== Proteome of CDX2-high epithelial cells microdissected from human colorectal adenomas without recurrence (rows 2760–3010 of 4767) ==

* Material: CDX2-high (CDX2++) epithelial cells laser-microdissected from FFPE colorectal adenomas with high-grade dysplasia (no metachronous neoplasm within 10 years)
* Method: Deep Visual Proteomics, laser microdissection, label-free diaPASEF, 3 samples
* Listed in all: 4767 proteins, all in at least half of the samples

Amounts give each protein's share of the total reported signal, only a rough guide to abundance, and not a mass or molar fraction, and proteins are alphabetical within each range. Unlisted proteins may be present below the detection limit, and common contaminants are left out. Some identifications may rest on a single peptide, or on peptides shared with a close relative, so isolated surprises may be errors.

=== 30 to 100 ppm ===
gene,accession,description
ACOT8,O14734,Acyl-coenzyme A thioesterase 8
ACSF3,Q4G176,"Malonate--CoA ligase ACSF3, mitochondrial"
AFG2A,Q8NB90,ATPase family gene 2 protein homolog A
AKAP13,Q12802,A-kinase anchor protein 13
AKAP9,Q99996,A-kinase anchor protein 9
ALCAM,Q13740,CD166 antigen
ANKHD1,Q8IWZ3,Ankyrin repeat and KH domain-containing protein 1
AOC3,Q16853,Amine oxidase [copper-containing] 3
APPL1,Q9UKG1,DCC-interacting protein 13-alpha
APPL2,Q8NEU8,DCC-interacting protein 13-beta
ARHGAP26,Q9UNA1,Rho GTPase-activating protein 26
ARSA,P15289,Arylsulfatase A
ATAD1,Q8NBU5,Outer mitochondrial transmembrane helix translocase
ATP6V1D,Q9Y5K8,V-type proton ATPase subunit D
AZGP1,P25311,Zinc-alpha-2-glycoprotein
B3GNT3,Q9Y2A9,"N-acetyllactosaminide beta-1,3-N-acetylglucosaminyltransferase 3"
BACC1,Q8IXM2,BPTF-associated chromatin complex component 1
BAG3,O95817,BAG family molecular chaperone regulator 3
BAK1,Q16611,Bcl-2 homologous antagonist/killer
BDH2,Q9BUT1,Dehydrogenase/reductase SDR family member 6
BLOC1S3,Q6QNY0,Biogenesis of lysosome-related organelles complex 1 subunit 3
BORCS5,Q969J3,BLOC-1-related complex subunit 5
BPNT2,Q9NX62,"Golgi-resident adenosine 3',5'-bisphosphate 3'-phosphatase"
BRD2,P25440,Bromodomain-containing protein 2
BTF3,P20290,Transcription factor BTF3
BYSL,Q13895,Bystin
C19orf47,Q8N9M1,Uncharacterized protein C19orf47
CA8,P35219,Carbonic anhydrase-related protein
CAMK2D,Q13557,Calcium/calmodulin-dependent protein kinase type II subunit delta
CAMKK2,Q96RR4,Calcium/calmodulin-dependent protein kinase kinase 2
CASP6,P55212,Caspase-6
CBX5,P45973,Chromobox protein homolog 5
CCS,O14618,Copper chaperone for superoxide dismutase
CDC34,P49427,Ubiquitin-conjugating enzyme E2 R1
CDC42EP4,Q9H3Q1,Cdc42 effector protein 4
CDK2,P24941,Cyclin-dependent kinase 2
CDK5RAP3,Q96JB5,CDK5 regulatory subunit-associated protein 3
CDX1,P47902,Homeobox protein CDX-1
CDX2,Q99626,Homeobox protein CDX-2
CEMIP,Q8WUJ3,Cell migration-inducing and hyaluronan-binding protein
CENPB,P07199,Major centromere autoantigen B
CHORDC1,Q9UHD1,Cysteine and histidine-rich domain-containing protein 1
CLP1,E9PL17,Polyribonucleotide 5'-hydroxyl-kinase Clp1
CMTM6,Q9NX76,CKLF-like MARVEL transmembrane domain-containing protein 6
CNOT9,Q92600,CCR4-NOT transcription complex subunit 9
COG1,Q8WTW3,Conserved oligomeric Golgi complex subunit 1
COL12A1,Q99715,Collagen alpha-1(XII) chain
COMMD5,Q9GZQ3,COMM domain-containing protein 5
COQ5,Q5HYK3,"2-methoxy-6-polyprenyl-1,4-benzoquinol methylase, mitochondrial"
CSNK1D,P48730,Casein kinase I isoform delta
CXADR,P78310,Coxsackievirus and adenovirus receptor
DAP,P51397,Death-associated protein 1
DCPS,Q96C86,m7GpppX diphosphatase
DCTN3,O75935,Dynactin subunit 3
DENND4A,A0A0U1RR27,DENN domain containing 4A
DHODH,Q02127,"Dihydroorotate dehydrogenase (quinone), mitochondrial"
DHX16,O60231,Pre-mRNA-splicing factor ATP-dependent RNA helicase DHX16
DIMT1,Q9UNQ2,Dimethyladenosine transferase
DMTN,Q08495,Dematin
DNAJC11,Q9NVH1,DnaJ homolog subfamily C member 11
DNAJC2,Q99543,DnaJ homolog subfamily C member 2
DNAJC8,O75937,DnaJ homolog subfamily C member 8
DNM3,Q9UQ16,Dynamin-3
DSG3,P32926,Desmoglein-3
EIF2B1,Q14232,Translation initiation factor eIF2B subunit alpha
EMC4,Q5J8M3,ER membrane protein complex subunit 4
ENTPD5,O75356,Nucleoside diphosphate phosphatase ENTPD5
EP400,Q96L91,E1A-binding protein p400
EPS8,Q12929,Epidermal growth factor receptor kinase substrate 8
EVPL,Q92817,Envoplakin
EXOC1,Q9NV70,Exocyst complex component 1
EXOC2,Q96KP1,Exocyst complex component 2
EXOSC8,Q96B26,Exosome complex component RRP43
FAF1,Q9UNN5,FAS-associated factor 1
FARS2,O95363,"Phenylalanine--tRNA ligase, mitochondrial"
FASTKD2,Q9NYY8,"FAST kinase domain-containing protein 2, mitochondrial"
FERMT3,Q86UX7,Fermitin family homolog 3
FGB,P02675,Fibrinogen beta chain
FHIP2A,Q5W0V3,FHF complex subunit HOOK interacting protein 2A
FNTA,P49354,Protein farnesyltransferase/geranylgeranyltransferase type-1 subunit alpha
FTL,P02792,Ferritin light chain
FYCO1,Q9BQS8,FYVE and coiled-coil domain-containing protein 1
GBA1,P04062,Lysosomal acid glucosylceramidase
GCC2,Q8IWJ2,GRIP and coiled-coil domain-containing protein 2
GMPPA,Q96IJ6,Mannose-1-phosphate guanylyltransferase regulatory subunit alpha
GMPR2,Q9P2T1,GMP reductase 2
GNL1,P36915,Guanine nucleotide-binding protein-like 1
GOLGA4,Q13439,Golgin subfamily A member 4
GPAA1,O43292,GPI-anchor transamidase component GPAA1
GPHN,F5H039,Gephyrin
GPKOW,Q92917,G-patch domain and KOW motifs-containing protein
GRTP1,Q5TC63,Growth hormone-regulated TBC protein 1
GSDMB,Q8TAX9,Gasdermin-B
GSTA3,Q5JW85,Glutathione S-transferase
GTF3C5,Q9Y5Q8,General transcription factor 3C polypeptide 5
GTPBP1,O00178,GTP-binding protein 1
H1-6,P22492,Histone H1t
HAAO,P46952,"3-hydroxyanthranilate 3,4-dioxygenase"
HACD3,Q9P035,Very-long-chain (3R)-3-hydroxyacyl-CoA dehydratase 3
HAGH,Q16775,"Hydroxyacylglutathione hydrolase, mitochondrial"
HERC4,Q5GLZ8,Probable E3 ubiquitin-protein ligase HERC4
HPF1,Q9NWY4,Histone PARylation factor 1
HYPK,Q9NX55,Huntingtin-interacting protein K
IGF2R,P11717,Cation-independent mannose-6-phosphate receptor
IGHG4,P01861,Immunoglobulin heavy constant gamma 4
ITPA,Q9BY32,Inosine triphosphate pyrophosphatase
JAK1,P23458,Tyrosine-protein kinase JAK1
KCTD12,Q96CX2,BTB/POZ domain-containing protein KCTD12
KDSR,Q06136,3-ketodihydrosphingosine reductase
KGD4,P82909,Alpha-ketoglutarate dehydrogenase component 4
KNTC1,P50748,Kinetochore-associated protein 1
LARP4,Q71RC2,La-related protein 4
LAS1L,Q9Y4W2,Ribosomal biogenesis protein LAS1L
LDAH,Q9H6V9,Lipid droplet-associated hydrolase
LPCAT3,Q6P1A2,Lysophospholipid acyltransferase 5
LRRC57,Q8N9N7,Leucine-rich repeat-containing protein 57
LRSAM1,Q6UWE0,E3 ubiquitin-protein ligase LRSAM1
LSM5,Q9Y4Y9,U6 snRNA-associated Sm-like protein LSm5
LZTFL1,Q9NQ48,Leucine zipper transcription factor-like protein 1
MAGED2,Q9UNF1,Melanoma-associated antigen D2
MAPRE2,Q15555,Microtubule-associated protein RP/EB family member 2
MARCHF5,Q9NX47,E3 ubiquitin-protein ligase MARCHF5
MCAT,Q8IVS2,"Malonyl-CoA-acyl carrier protein transacylase, mitochondrial"
METTL26,Q96S19,Methyltransferase-like 26
MIA2,Q96PC5,Melanoma inhibitory activity protein 2
MICAL2,O94851,[F-actin]-monooxygenase MICAL2
MISP3,A0A044PY82,MISP family member 3
MKI67,P46013,Proliferation marker protein Ki-67
MLYCD,O95822,"Malonyl-CoA decarboxylase, mitochondrial"
MOCS3,O95396,Adenylyltransferase and sulfurtransferase MOCS3
MPG,P29372,DNA-3-methyladenine glycosylase
MRPL16,Q9NX20,Large ribosomal subunit protein uL16m
MRPL3,E7ETU7,Large ribosomal subunit protein uL3m
MRPL41,Q8IXM3,Large ribosomal subunit protein mL41
MRPL47,Q9HD33,Large ribosomal subunit protein uL29m
NACC1,Q96RE7,Nucleus accumbens-associated protein 1
NCAPG,Q9BPX3,Condensin complex subunit 3
NCOR1,O75376,Nuclear receptor corepressor 1
NDRG3,Q9UGV2,Protein NDRG3
NDUFA3,O95167,NADH dehydrogenase [ubiquinone] 1 alpha subcomplex subunit 3
NDUFAF2,Q8N183,NADH dehydrogenase [ubiquinone] 1 alpha subcomplex assembly factor 2
NDUFB1,O75438,NADH dehydrogenase [ubiquinone] 1 beta subcomplex subunit 1
NEBL,O76041,Nebulette
NECAP1,Q8NC96,Adaptin ear-binding coat-associated protein 1
NECAP2,Q9NVZ3,Adaptin ear-binding coat-associated protein 2
NELFA,H0Y3X6,Negative elongation factor complex member A
NELFE,P18615,Negative elongation factor E
NEU1,Q99519,Sialidase-1
NIF3L1,Q9GZT8,NIF3-like protein 1
NIFK,Q9BYG3,MKI67 FHA domain-interacting nucleolar phosphoprotein
NIPSNAP3A,Q9UFN0,Protein NipSnap homolog 3A
NLRP2,A0A0G2JPQ2,NLR family pyrin domain containing 2
NOP9,Q86U38,Nucleolar protein 9
NSUN5,Q96P11,28S rRNA (cytosine-C(5))-methyltransferase
NT5DC3,Q86UY8,5'-nucleotidase domain-containing protein 3
NUP37,Q8NFH4,Nucleoporin Nup37
NUP50,Q9UKX7,Nuclear pore complex protein Nup50
NUTF2,P61970,Nuclear transport factor 2
OCRL,Q01968,Inositol polyphosphate 5-phosphatase OCRL
P4HA1,P13674,Prolyl 4-hydroxylase subunit alpha-1
PAWR,Q96IZ0,PRKC apoptosis WT1 regulator protein
PBX2,P40425,Pre-B-cell leukemia transcription factor 2
PBXIP1,Q96AQ6,Pre-B-cell leukemia transcription factor-interacting protein 1
PCDH1,Q08174,Protocadherin-1
PDLIM5,Q96HC4,PDZ and LIM domain protein 5
PEX3,P56589,Peroxisomal biogenesis factor 3
PEX5,P50542,Peroxisomal targeting signal 1 receptor
PFKM,P08237,"ATP-dependent 6-phosphofructokinase, muscle type"
PHRF1,Q9P1Y6,PHD and RING finger domain-containing protein 1
PIGK,Q92643,GPI-anchor transamidase
PLS3,P13797,Plastin-3
PMF1,Q6P1K2,Polyamine-modulated factor 1
POLR1G,O15446,DNA-directed RNA polymerase I subunit RPA34
PPFIA1,Q13136,Liprin-alpha-1
PPM1B,O75688,Protein phosphatase 1B
PPP1R11,O60927,E3 ubiquitin-protein ligase PPP1R11
PRKCA,P17252,Protein kinase C alpha type
PRRC2A,P48634,Protein PRRC2A
PSPH,P78330,Phosphoserine phosphatase
PTGR2,Q8N8N7,Prostaglandin reductase 2
PTK2,E7ESA6,Focal adhesion kinase 1
PTRHD1,Q6GMV3,Putative peptidyl-tRNA hydrolase PTRHD1
RAB3GAP2,Q9H2M9,Rab3 GTPase-activating protein non-catalytic subunit
RAP1GDS1,P52306,Rap1 GTPase-GDP dissociation stimulator 1
RBM12B,Q8IXT5,RNA-binding protein 12B
RBM34,P42696,RNA-binding protein 34
RBPJ,Q06330,Recombining binding protein suppressor of hairless
RCL1,Q9Y2P8,RNA 3'-terminal phosphate cyclase-like protein
RHEB,Q15382,GTP-binding protein Rheb
RNF40,O75150,E3 ubiquitin-protein ligase BRE1B
RPL7L1,Q6DKI1,Ribosomal protein uL30-like
RSRC2,Q7L4I2,Arginine/serine-rich coiled-coil protein 2
RSU1,Q15404,Ras suppressor protein 1
RXRB,P28702,Retinoic acid receptor RXR-beta
SAFB2,Q14151,Scaffold attachment factor B2
SARS2,B4DJM9,"Seryl-tRNA synthetase 2, mitochondrial"
SCAMP1,O15126,Secretory carrier-associated membrane protein 1
SCO2,O43819,"Protein SCO2 homolog, mitochondrial"
SEC63,Q9UGP8,Translocation protein SEC63 homolog
SELENOI,Q9C0D9,Ethanolaminephosphotransferase 1
SERPINB9,P50453,Serpin B9
SF3A2,Q15428,Splicing factor 3A subunit 2
SF3B6,Q9Y3B4,Splicing factor 3B subunit 6
SH3KBP1,Q96B97,SH3 domain-containing kinase-binding protein 1
SLC67A1,Q96BI1,Solute carrier family 67 member A1
SMARCB1,Q12824,SWI/SNF-related matrix-associated actin-dependent regulator of chromatin subfamily B member 1
SMPD4,Q9NXE4,Sphingomyelin phosphodiesterase 4
SPAG7,O75391,Sperm-associated antigen 7
SPON1,Q9HCB6,Spondin-1
ST3GAL3,Q11203,"CMP-N-acetylneuraminate-beta-1,4-galactoside alpha-2,3-sialyltransferase"
STK26,Q9P289,Serine/threonine-protein kinase 26
STRN,O43815,Striatin
STX10,K7ELY2,Syntaxin 10
SUMO1,B8ZZN6,Small ubiquitin like modifier 1
SYMPK,Q92797,Symplekin
TACC2,O95359,Transforming acidic coiled-coil-containing protein 2
TBC1D23,Q9NUY8,TBC1 domain family member 23
THOC2,Q8NI27,THO complex subunit 2
THUMPD1,Q9NXG2,THUMP domain-containing protein 1
TIMM21,Q9BVV7,Mitochondrial import inner membrane translocase subunit Tim21
TIMM23B,Q5SRD1,Mitochondrial import inner membrane translocase subunit Tim23B
TJP3,O95049,Tight junction protein ZO-3
TMEM160,Q9NX00,Transmembrane protein 160
TMEM230,Q96A57,Transmembrane protein 230
TMX2,Q9Y320,Thioredoxin-related transmembrane protein 2
TMX3,Q96JJ7,Protein disulfide-isomerase TMX3
TOM1L1,I3L3T4,Target of myb1 like 1 membrane trafficking protein
TOR1A,O14656,Torsin-1A
TPD52,P55327,Tumor protein D52
TRIM16,B3KP96,Tripartite motif containing 16
TRMT2A,F2Z2W7,tRNA (uracil-5-)-methyltransferase homolog A
TSC22D4,Q9Y3Q8,TSC22 domain family protein 4
TSR1,Q2NL82,Pre-rRNA-processing protein TSR1 homolog
TTC4,O95801,Tetratricopeptide repeat protein 4
UBAP2L,Q14157,Ubiquitin-associated protein 2-like
UBR2,Q8IWV8,E3 ubiquitin-protein ligase UBR2
USH1C,Q9Y6N9,Harmonin
USP15,Q9Y4E8,Ubiquitin carboxyl-terminal hydrolase 15
UTP4,Q969X6,U3 small nucleolar RNA-associated protein 4 homolog
VAPA,Q9P0L0,Vesicle-associated membrane protein-associated protein A
VBP1,P61758,Prefoldin subunit 3
VILL,O15195,Villin-like protein
VTI1B,Q9UEU0,Vesicle transport through interaction with t-SNAREs homolog 1B
WASH3P,C4AMC7,Putative WAS protein family homolog 3
WBP2,A6NG10,WW domain binding protein 2
WDR74,Q6RFH5,WD repeat-containing protein 74
WNK1,Q9H4A3,Serine/threonine-protein kinase WNK1
XYLB,O75191,Xylulose kinase
YAP1,P46937,Transcriptional coactivator YAP1
ZC3HC1,Q86WB0,Zinc finger C3HC-type protein 1
ZNF592,Q92610,Zinc finger protein 592